**ARHGAP12, Uncharacterized protein in Gallus gallus [A0A1D5PZK5]**

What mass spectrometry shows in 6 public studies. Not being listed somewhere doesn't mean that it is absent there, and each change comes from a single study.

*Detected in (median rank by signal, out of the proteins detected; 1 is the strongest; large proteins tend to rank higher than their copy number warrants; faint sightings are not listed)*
• midbrain: #3000 of 5800 (1 study)
• bursa of Fabricius (Gallus gallus with Reticuloendotheliosis virus): #3100 of 5600 (1 study)
• liver: #3600 of 5300 (1 study)
• chondrogenic micromass culture: #4100 of 5900 (1 study)
• brain: #4300 of 6300 (1 study)

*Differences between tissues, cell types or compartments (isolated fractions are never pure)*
• Gallus gallus embryo cells | migrasomes (collagen) vs cell body | 2.1x lower (n=3)
• Gallus gallus embryo cells | migrasomes (trypsin) vs cell body | 2.2x lower (n=2)